# dhrs-4, Dehydrogenase/reductase SDR family member 4 in Caenorhabditis elegans

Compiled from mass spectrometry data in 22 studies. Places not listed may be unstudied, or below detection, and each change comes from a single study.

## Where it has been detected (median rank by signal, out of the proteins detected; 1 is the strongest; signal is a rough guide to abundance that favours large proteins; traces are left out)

larva; #750 of 3300 (1 study)
intestine; #800 of 2100 (1 study)
L4 larva; #1400 of 6000 (1 study)
dauer larva; #1000 of 3100 (1 study)
young adult; #1500 of 5200 (2 studies, 1300 to 1700)
whole animal; #1700 of 5000 (3 studies, 1500 to 2300)
adult worm; #1100 of 1900 (1 study)
whole body; #2000 of 5200 (6 studies, 1700 to 2600)
whole organism; #2000 of 4100 (6 studies, 1500 to 2700)
gravid adult; #2200 of 3400 (1 study)

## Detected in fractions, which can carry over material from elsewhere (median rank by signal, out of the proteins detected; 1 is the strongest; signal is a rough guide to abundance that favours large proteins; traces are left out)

L4 larva, mitochondria; #810 of 5900 (1 study)
whole-animal lysate, insoluble fraction; #580 of 2700 (1 study)

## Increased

single whole adult Caenorhabditis elegans worms; adult day 10 vs adult day 1: 2x (n=10)
single whole adult Caenorhabditis elegans worms; adult day 10 vs adult day 5: 2.2x (n=10)

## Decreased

whole adult C. elegans worms; daf-2(e1370) vs wild type, both at day 15 of adulthood: 1.6x (n=4)
young adult Caenorhabditis elegans worms; vhl-1(ok161) mutant vs wild type: 2x (n=3)

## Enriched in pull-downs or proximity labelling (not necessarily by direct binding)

antiserum co-immunoprecipitations from lysate of mixed-stage Caenorhabditis elegans worms; Sip1 pull-down vs pre-immune serum control, at 37 °C: 2.5x (n=3)
antiserum co-immunoprecipitations from lysate of mixed-stage Caenorhabditis elegans worms; Hsp16.2 pull-down vs pre-immune serum control, at 37 °C: 2.6x (n=3)

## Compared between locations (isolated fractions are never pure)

Caenorhabditis elegans; gonad vs intestine, single-worm tissue: 23x lower (n=6)
Caenorhabditis elegans; gonad vs intestine, tissue pooled from five worms: 110x lower (n=4)
Caenorhabditis elegans; gonad vs intestine: quantified only in intestine (n=3)